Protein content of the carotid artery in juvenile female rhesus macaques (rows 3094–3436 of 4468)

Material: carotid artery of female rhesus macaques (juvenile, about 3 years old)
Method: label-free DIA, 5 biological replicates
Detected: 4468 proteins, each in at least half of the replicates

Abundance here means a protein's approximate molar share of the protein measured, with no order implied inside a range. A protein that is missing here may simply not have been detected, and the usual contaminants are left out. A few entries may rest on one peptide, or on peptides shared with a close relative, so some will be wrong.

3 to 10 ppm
A0A0A0MQ66; A0A0H4LDV5 (Immunglobulin light chain variable region); A0A0H4LHR0 (Immunglobulin light chain variable region); A0A1D5Q3Y4; A0A1D5Q4C8; A0A1D5Q4Y0; A0A1D5Q5H1; A0A1D5Q602; A0A1D5Q697; A0A1D5Q6B5; A0A1D5Q8U3; A0A1D5QAW8; A0A1D5QB83; A0A1D5QDY6; A0A1D5QG00; A0A1D5QH53; A0A1D5QMZ5; A0A1D5QNQ0.
A0A1D5QQI2; A0A1D5QQR2; A0A1D5QRK1; A0A1D5QTJ7; A0A1D5QTZ1; A0A1D5QV07; A0A1D5QVT3; A0A1D5QWD2; A0A1D5R0J5; A0A1D5R187; A0A1D5R1G4; A0A1D5R4E3; A0A1D5R5J6; A0A1D5R698; A0A1D5R6G6; A0A1D5RAG9; A0A1D5RCC5; A0A1D5RE25.
A0A1D5RGJ9; AAK1 (AP2 associated kinase 1) [F7B725]; ABCC9 (ATP binding cassette subfamily C member 9) [F7H7Q6]; ABR (Active breakpoint cluster region-related protein) [F6Y9W7]; ACAP2 (Arf-GAP with coiled-coil, ANK repeat and PH domain-containing protein) [A0A1D5QU57]; ACBD3 (Golgi resident protein GCP60) [F6QTK2]; ACIN1 (Apoptotic chromatin condensation inducer in the nucleus) [A0A1D5QZ94]; ADA (Adenosine deaminase) [A0A1D5QEF0]; ADAMTSL4 (ADAMTS like 4) [F7BLA5]; ADGRE5 (Adhesion G protein-coupled receptor E5) [F6TY46]; AGO3 (Protein argonaute-3) [F7H586]; AMPD2 (AMP deaminase) [F6VKD3]; AMPD3 (AMP deaminase) [A0A1D5Q0J6]; AMT (Aminomethyltransferase) [A0A1D5QX71]; ANK3 (Ankyrin 3) [F7EBU2]; ANO10 (Anoctamin) [F6SHV4]; ANTXR1 (Anthrax toxin receptor 1) [F7A521]; ARAP1 (Arf-GAP with Rho-GAP domain, ANK repeat and PH domain-containing protein 1) [A0A1D5RB72].
ARFGAP1 (ADP-ribosylation factor GTPase-activating protein 1) [A0A1D5Q4U4]; ARFIP1 (ADP ribosylation factor interacting protein 1) [F6X0M2]; ARHGEF1 (Rho guanine nucleotide exchange factor 1) [A0A1D5Q866]; ARHGEF10 (Rho guanine nucleotide exchange factor 10) [A0A1D5QDV6]; ARHGEF12 (Rho guanine nucleotide exchange factor 12) [A0A1D5Q9F3]; ARRB1 (Beta-arrestin-1) [F6UMI8]; ARVCF (ARVCF delta catenin family member) [A0A1D5R0F3]; ASAP2 (ArfGAP with SH3 domain, ankyrin repeat and PH domain 2) [A0A1D5Q7M9]; ATG5 (Autophagy protein 5) [F7CGZ3]; ATL1 (Atlastin-1) [F6X4P5]; B4GALT1 (Beta-1,4-galactosyltransferase) [F6WPI5]; B4GALT5 (glucosylceramide beta-1,4-galactosyltransferase) [F6UWL7]; B6CJX9; BCAP29 (tRNA-dihydrouridine(20a/20b) synthase [NAD(P)+]-like) [A0A1D5QLW2]; BCS1L (Mitochondrial chaperone BCS1) [F7HF82]; BZW1 (Basic leucine zipper and W2 domains 1) [F6ZFX8]; C11H12orf57 (Protein C10) [F6SIQ2]; C14H11orf54 (Mediator complex subunit 17) [F6ZAJ9].
CA5B (Carbonic anhydrase) [G7NSA8]; CALU (Calumenin) [F6ZZ73]; CBL (E3 ubiquitin-protein ligase CBL) [A0A1D5RFE7]; CBR4 (3-oxoacyl-[acyl-carrier-protein] reductase) [G7MSA6]; CCDC25 (Coiled-coil domain-containing protein 25) [F7FV07]; CCDC61 (Centrosomal protein CCDC61) [H9H397]; CCDC9 (Coiled-coil domain containing 9) [A0A1D5QV08]; CCS (Copper chaperone for superoxide dismutase) [F7FL64]; CD38 (ADP-ribosyl cyclase/cyclic ADP-ribose hydrolase 1) [F6QEE7]; CD5L (CD5 molecule like) [F7FUB7]; CDC23 (Cyclosome subunit 8) [A0A1D5Q362]; CES1 (Carboxylic ester hydrolase) [I2CTV6]; CFDP1 (Craniofacial development protein 1) [A0A1D5QYZ3]; CFP (Properdin) [F7CGG5]; CHD4 (Chromodomain-helicase-DNA-binding protein 4) [F6ZS61]; CHDH (Choline dehydrogenase) [F6SIV5]; CHMP4A (Transmembrane 9 superfamily member 1) [F7FRW5]; CHURC1 (Protein farnesyltransferase subunit beta) [F6XMJ2].
CLASP1 (Cytoplasmic linker associated protein 1) [A0A1D5Q126]; CLINT1 (Clathrin interactor 1) [F7B3Z0]; CMC2 (COX assembly mitochondrial protein) [G7NR49]; COMMD1 (COMM domain-containing protein 1) [A0A1D5R2B5]; COMMD10 (COMM domain containing 10) [G7MVK8]; COMMD2 (COMM domain containing 2) [F6XXB1]; COMMD3 (COMM domain-containing protein 3) [F6TEQ3]; COX19 (Cytochrome c oxidase assembly protein COX19) [F7EQM3]; CPE (Carboxypeptidase E) [F7FE30]; CPN2 (Carboxypeptidase N subunit 2) [F7B749]; CPVL (Carboxypeptidase) [F6WTX1]; CSK (Tyrosine-protein kinase) [F7GRP2]; CYBB (NADPH oxidase 2) [F6X7S5]; CYP4X1 (Cytochrome P450 4X1) [H9F2H6]; DAB2 (DAB adaptor protein 2) [F7H970]; DARS2 (Aspartate--tRNA ligase, mitochondrial) [F6UXG7]; DCAF7 (DDB1- and CUL4-associated factor 7) [G7NJ76]; DCLK1 (Serine/threonine-protein kinase DCLK1) [F7CZB2].
DDX46 (Probable ATP-dependent RNA helicase DDX46) [F7FFQ7]; DECR2 (Nucleoside diphosphate kinase, mitochondrial) [F6Y8P4]; DENND10 (DENN domain containing 10) [H9EVJ4]; DFFA (DNA fragmentation factor subunit alpha) [F7HGW2]; DMWD (non-specific serine/threonine protein kinase) [F6Z8J0]; DOCK5 (Dedicator of cytokinesis 5) [F7H599]; DPYSL3 (Dihydropyrimidinase-related protein 3 isoform 2) [H9FAA3]; DTD2 (D-aminoacyl-tRNA deacylase 2) [F6VY10]; EDC4 (Enhancer of mRNA-decapping protein 4) [F7HN31]; EGK_01850 (Hemicentin-1) [G7MF24]; EGK_02716 (5'-3' exoribonuclease) [G7N332]; EGK_03515 (Tyrosine--tRNA ligase) [G7N6P1]; EGK_04326 (GOLD domain-containing protein) [G7N699]; EGK_04800 (E3 ubiquitin-protein ligase RNF25) [G7N8X7]; EGK_06873 (Adrenal ferredoxin) [G7NBZ7]; EGK_07229 (Dopamine beta-hydroxylase) [G7NF95]; EGK_07926 (Fructose-1,6-bisphosphatase isozyme 2) [G7NF35]; EGK_11226 (Oxygen-dependent coproporphyrinogen-III oxidase, mitochondrial) [G7MK07].
EGK_11856 (Methylcrotonoyl-CoA carboxylase subunit alpha, mitochondrial) [G7MJ71]; EGK_12043 (RING-box protein 2) [G7MJL9]; EGK_13027 (Synaptic vesicle membrane protein VAT-1-like protein-like protein) [G7NR42]; EGK_15326 (HBS1-like protein) [G7MQB2]; EGK_15403 (Golgi-associated PDZ and coiled-coil motif-containing protein) [G7MQM8]; EGK_15767 (Starch-binding domain-containing protein 1) [G7MT10]; EGK_17051 (Family with sequence similarity 114 member A2) [G7MVP6]; EGK_17531 (Disintegrin and metalloproteinase domain-containing protein 10) [G7MXJ7]; EGK_17820 (Perilipin) [G7MVX4]; EGK_18504 (Serpin domain-containing protein) [G7MW28]; EGK_19286 (Leucine-rich repeat-containing protein 6) [G7N051]; EGK_19347 (Transformation-related gene 16 protein) [G7N099]; EGK_19349 (Plectin) [G7N0A1]; EGK_19801 (RUN and FYVE domain-containing protein 2) [G7N2C6]; EGK_20445 (non-specific serine/threonine protein kinase) [G7NR57]; EHHADH (Peroxisomal bifunctional enzyme) [F7GFA8]; EIF2D (Eukaryotic translation initiation factor 2D) [F7GX41]; EIPR1 (EARP and GARP complex-interacting protein 1) [A0A1D5R4S9].
ELMO1 (Engulfment and cell motility 1) [F7DM33]; ELMO2 (Engulfment and cell motility 2) [F6WWC5]; EML4 (Echinoderm microtubule-associated protein-like 4) [A0A1D5QMN8]; ENTPD2 (Ectonucleoside triphosphate diphosphohydrolase 2) [F7C527]; EPHX2 (Bifunctional epoxide hydrolase 2) [F7FFT0]; EPM2A (EPM2A glucan phosphatase, laforin) [A0A1D5QSJ5]; EPN2 (Epsin 2) [F6WJE1]; ERI3 (ERI1 exoribonuclease 3) [F6PT31]; F1D886 (Anti-quaternary epitope monoclonal antibody heavy chain); F6QQW8; F6QYY5; F6RIU8; F6RUW5; F6SEH5; F6T9P0; F6UMF0; F6V9N7; F6WNP1.
F6XVG6; F6YLF6; F6YMX6; F6ZE75; F6ZZM5; F7A4L9; F7AGN0; F7BM73; F7CDQ0; F7EJ81; F7FDP9; F7GBC7; F7GTZ5; F7GWL3 (Adenylate kinase active site lid domain-containing protein); FAF2 (FAS-associated factor 2) [A0A1D5QU10]; FAM162A (Protein FAM162A) [A0A1D5QW58]; FBXL20 (F-box/LRR-repeat protein 2) [F7HC13]; FBXO3 (F-box only protein 3) [A0A1D5QSZ2].
FNBP1 (Formin binding protein 1) [A0A1D5R4Z2]; FOXC1 (Forkhead box C1) [F6W0X8]; FRMD8 (FERM domain-containing protein 8) [A0A1D5QDW9]; G3BP1 (Ras GTPase-activating protein-binding protein 1) [F7GTP0]; G7MJ16; GALE (UDP-glucose 4-epimerase) [H9EVN6]; GALT (Galactose-1-phosphate uridylyltransferase) [F7HA02]; GAR1 (H/ACA ribonucleoprotein complex subunit) [F7HTU1]; GGCT (Gamma-glutamylcyclotransferase) [F7E821]; GNAO1 (Guanine nucleotide-binding protein G(o) subunit alpha) [F7GQC5]; GOSR1 (Golgi SNAP receptor complex member 1) [A0A1D5Q2U8]; GRPEL1 (GrpE protein homolog) [F6PNE3]; H9ENV5; H9Z3K0; HDAC6 (Protein deacetylase HDAC6) [F7GBF5]; HINT3 (Adenosine 5'-monophosphoramidase HINT3) [A0A1D5QWF7]; HMGCL (Hydroxymethylglutaryl-CoA lyase, mitochondrial) [H9Z8B6]; HNRNPLL (Heteroous nuclear ribonucleoprotein L like) [F7C5X1].
HPGDS (Hematopoietic prostaglandin D synthase) [F6Z1G0]; HSD17B11 (Estradiol 17-beta-dehydrogenase 11) [F6R2R6]; IPO8 (Importin 8) [A0A1D5Q2J2]; IPO9 (Importin 9) [F6TZU5]; IQGAP2 (IQ motif containing GTPase activating protein 2) [F6U5V7]; ITIH5 (Inter-alpha-trypsin inhibitor heavy chain H5 isoform 1) [I0FVB3]; ITSN1 (Intersectin-1) [A0A1D5Q3A8]; LACTB2 (Endoribonuclease LACTB2) [G7MZI6]; LARS2 (leucine--tRNA ligase) [G7MIU9]; LEMD3 (Inner nuclear membrane protein Man1) [H9FS87]; LGALS8 (Galectin) [F6UKX3]; LGALSL (Galectin) [F6QMT0]; LOC702125 (AAA+ ATPase domain-containing protein) [F7G6G0]; LOC702827 (Gamma-aminobutyric acid receptor-associated protein) [A0A1D5RJP8]; LOC711440 (NADP-dependent oxidoreductase domain-containing protein) [A0A1D5QHM1]; LOC715687 (Phosphoserine phosphatase) [A0A1D5Q3B0]; LOC716161 (Protein SCO2 homolog, mitochondrial) [F7GLL9]; LOC717595 (Metaxin-1) [F6WSI0].
LOC720345 (Gamma-glutamyltransferase 5) [A0A1D5QQA3]; LOC722485 (Aldo-keto reductase family 1 member C8) [F7GQJ7]; LTBP3 (Latent-transforming growth factor beta-binding protein 3) [I2CTH1]; LYN (Tyrosine-protein kinase) [A0A1D5QVT2]; LYRM4 (LYR motif-containing protein 4 isoform 1) [H9FMX8]; MAGED2 (MAGE family member D2) [F7E9N0]; MAPK14 (Mitogen-activated protein kinase 14) [G7MRU1]; MCEE (Methylmalonyl-CoA epimerase, mitochondrial) [A0A1D5Q5W4]; MGMT (Methylated-DNA--protein-cysteine methyltransferase) [F7B443]; MICAL3 (F-actin monooxygenase) [A0A1D5Q5P4]; MINK1 (non-specific serine/threonine protein kinase) [A0A1D5Q0J9]; MPDU1 (Mannose-P-dolichol utilization defect 1 protein) [F6ZDI5]; MPRIP (Myosin phosphatase Rho-interacting protein) [A0A1D5R342]; MRPL15 (Large ribosomal subunit protein uL15m) [G7MZC9]; MRPL19 (Large ribosomal subunit protein bL19m) [G7NAG1]; MRPS23 (Small ribosomal subunit protein mS23) [F7FWQ8]; MTA2 (Metastasis associated 1 family member 2) [F7EC89]; NCSTN (Nicastrin) [F7EHT7].
NDRG3 (NDRG family member 3) [F6SHZ2]; NDUFS5 (NADH dehydrogenase [ubiquinone] iron-sulfur protein 5) [H9FMQ9]; NECAP1 (Adaptin ear-binding coat-associated protein 1) [F7DZS2]; NEDD4 (E3 ubiquitin-protein ligase) [F7HIT1]; NEU1 (Sialidase-1) [F7EZS0]; NFU1 (NFU1 iron-sulfur cluster scaffold homolog, mitochondrial) [G7NA86]; NIF3L1 (NIF3-like protein 1) [F7B590]; NOL3 (Nucleolar protein 3) [F6UJ43]; NTRK3 (Tyrosine-protein kinase receptor) [A0A1D5QHC7]; NUDT9 (ADP-ribose pyrophosphatase, mitochondrial) [G7MTD1]; NUP155 (Nuclear pore complex protein Nup155) [A0A1D5QL31]; NUP43 (Nucleoporin 43) [F6WYI5]; OARD1 (ADP-ribose glycohydrolase OARD1) [G7MP92]; OSBP (Oxysterol-binding protein) [H9Z9F5]; OSBPL2 (Oxysterol-binding protein) [A0A1D5Q562]; OVGP1 (Methylosome protein WDR77) [A0A1D5R6U3]; P82317 (Neutrophil defensin 2); PABPC5 (Polyadenylate-binding protein 5) [H9FA41].
PARD3 (Partitioning defective 3 homolog) [H9F0E4]; PCK2 (Phosphoenolpyruvate carboxykinase [GTP], mitochondrial) [F7E8L2]; PCYT1A (choline-phosphate cytidylyltransferase) [F7GU13]; PDCL (Phosducin-like protein) [F7F3M0]; PDE12 (2',5'-phosphodiesterase 12) [F6ZR60]; PDE6D (Retinal rod rhodopsin-sensitive cGMP 3',5'-cyclic phosphodiesterase subunit delta) [F7BMR1]; PDIA5 (Protein disulfide-isomerase A5) [G7MKK4]; PFAS (Phosphoribosylformylglycinamidine synthase) [F7FV75]; PHYHIPL (Phytanoyl-CoA 2-hydroxylase interacting protein like) [H9EM71]; PHYKPL (5-phosphohydroxy-L-lysine phospho-lyase) [F6XR52]; PLCH1 (Phosphoinositide phospholipase C) [F7H663]; PLEKHF1 (Pleckstrin homology domain-containing family F member 1) [F6WEV7]; POLDIP2 (Polymerase delta-interacting protein 2) [A0A1D5Q5R0]; PPAT (Amidophosphoribosyltransferase) [F7GPV9]; PPIC (Peptidyl-prolyl cis-trans isomerase) [F7BC33]; PPOX (Protoporphyrinogen oxidase) [F6WU54]; PPP1R8 (Nuclear inhibitor of protein phosphatase 1) [F7E1T5]; PPP2R5E (Serine/threonine-protein phosphatase 2A 56 kDa regulatory subunit) [F7GWP9].
PRKAB2 (5'-AMP-activated protein kinase subunit beta-2) [A0A1D5QWE9]; PTCD3 (Small ribosomal subunit protein mS39) [F7AG04]; PTGES2 (Prostaglandin E synthase 2) [F7HPE9]; RAB32 (Ras-related protein Rab) [F7H6R5]; RABGEF1 (Rab5 GDP/GTP exchange factor) [H9FT35]; RAE1 (Rae1 protein homolog) [F6X9Q4]; RBBP4 (RB binding protein 4, chromatin remodeling factor) [A0A1D5RC03]; RBFOX2 (RNA binding protein fox-1 homolog 2) [A0A1D5QTX8]; RCC1 (Regulator of chromosome condensation) [F7H672]; RDH11 (NADP-retinol dehydrogenase) [F7C225]; RGCC (Regulator of cell cycle) [F6PM60]; RHOT2 (Mitochondrial Rho GTPase) [F6RI93]; RIPK1 (Receptor-interacting serine/threonine-protein kinase 1) [F6THC2]; RP2 (Protein XRP2) [G7NT32]; RPA2 (Replication protein A 32 kDa subunit) [F7EYD7]; RPIA (Ribose-5-phosphate isomerase) [F7H8C8]; RUSF1 (RUS family member 1) [F6REH0]; SDCBP (Syndecan binding protein) [A0A1D5RHP0].
SELENOF (Selenoprotein F) [A0A1D5R8W7]; SELP (L-selectin) [F7CJY4]; SERPINA7 (Alpha-1-antitrypsin) [F7DIN9]; SF3B1 (Splicing factor 3B subunit 1) [G7N8K3]; SF3B6 (Splicing factor 3B subunit 6) [A0A1D5RF54]; SH3D19 (SH3 domain-containing protein 19) [A0A1D5QUV7]; SLC25A20 (Mitochondrial carnitine/acylcarnitine carrier protein) [F6Q4M5]; SLC27A1 (Arachidonate--CoA ligase) [F7HJF3]; SLC9A3R2 (Na(+)/H(+) exchange regulatory cofactor NHE-RF2 isoform a) [H9F4U9]; SMAD4 (Mothers against decapentaplegic homolog) [A0A1D5QTT6]; SNF8 (Vacuolar-sorting protein SNF8) [F7GY26]; SNW1 (SNW domain-containing protein 1) [F7GT85]; SNX17 (Sorting nexin-17) [A0A1D5QIM9]; SOWAHC (Sosondowah ankyrin repeat domain family member C) [F7GZJ1]; SPRYD7 (SPRY domain-containing protein 7) [H9ESI5]; SRBD1 (S1 RNA-binding domain-containing protein 1) [F7E7F1]; SRP72 (Signal recognition particle 72) [A0A1D5Q902]; SRPRB (Signal recognition particle receptor subunit beta) [F7DHR2].
SRRM2 (Serine/arginine repetitive matrix 2) [A0A1D5RIX1]; SRSF9 (Serine/arginine-rich splicing factor 9) [H9G185]; STAT6 (Signal transducer and activator of transcription) [G7N7E9]; STYXL1 (Serine/threonine/tyrosine interacting like 1) [A0A1D5QCI8]; SUSD2 (Sushi domain containing 2) [H9H481]; SWAP70 (Switch-associated protein 70) [F7HJZ8]; SYN2 (Synapsin II) [A0A1D5Q3E2]; SYNJ1 (Synaptojanin-1) [F6PZA6]; TACC1 (Transforming acidic coiled-coil containing protein 1) [F6QPV2]; TACC2 (Transforming acidic coiled-coil containing protein 2) [F7HA56]; TBC1D24 (N-acetylglucosamine-6-phosphate deacetylase) [F6TFR5]; TBCE (Tubulin-specific chaperone E) [F6VBW2]; TBCEL (Tubulin-specific chaperone cofactor E-like protein) [F7HAJ3]; TFCP2 (Transcription factor CP2) [F7HLY3]; TIMP2 (Metalloproteinase inhibitor 2) [F7GDZ7]; TLE2 (TLE family member 2, transcriptional corepressor) [A0A1D5Q178]; TMEM245 (Transmembrane protein 245) [F6YZK4]; TMX1 (Thioredoxin-related transmembrane protein 1) [F7FWZ6].
TOMM22 (Mitochondrial import receptor subunit TOM22 homolog) [F6YG80]; TSPYL5 (Testis-specific Y-encoded-like protein 5) [H9G137]; TXLNA (Alpha-taxilin) [G7MI83]; TXN2 (Thioredoxin, mitochondrial) [G7N3Q8]; UBAP2L (Ubiquitin associated protein 2 like) [F7GRU6]; UBE2E1 (E2 ubiquitin-conjugating enzyme) [A0A1D5QN96]; UBLCP1 (Ubiquitin-like domain-containing CTD phosphatase 1) [F6VI02]; UBXN7 (UBX domain-containing protein 7) [F7FZC8]; UMPS (Uridine 5'-monophosphate synthase) [F7H6L5]; USP11 (ubiquitinyl hydrolase 1) [F6TXQ2]; USP8 (Ubiquitin carboxyl-terminal hydrolase 8) [A0A1D5RL67]; VPS18 (Vacuolar protein sorting-associated protein 18 homolog) [F7G761]; VSIG4 (V-set and immunoglobulin domain containing 4) [F7HIJ2]; WDR37 (WD repeat-containing protein 37) [F6ZVS7]; WDR44 (WD repeat-containing protein 44) [F7D2J0]; WLS (Wnt ligand secretion mediator) [F6W7D4]; XPO7 (Exportin 7) [F6RT93]; XRN1 (5'-3' exoribonuclease 1) [F6WU61].
ZC3H13 (Carboxypeptidase B2) [F7HQV3].